**PREX1, Phosphatidylinositol-3,4,5-trisphosphate dependent Rac exchange factor 1, Macaca fascicularis**

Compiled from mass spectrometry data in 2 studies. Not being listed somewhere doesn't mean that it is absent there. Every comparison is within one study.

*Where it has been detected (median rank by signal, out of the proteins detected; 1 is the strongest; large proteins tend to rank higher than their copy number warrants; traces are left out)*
spinal cord  no. 2400 of 5200 (1 study)
cerebral cortex  no. 2700 of 5300 (1 study)

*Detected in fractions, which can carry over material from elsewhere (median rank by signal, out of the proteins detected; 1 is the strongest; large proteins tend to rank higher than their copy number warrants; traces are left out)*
cerebral cortex, synaptosomes  no. 1800 of 7900 (1 study)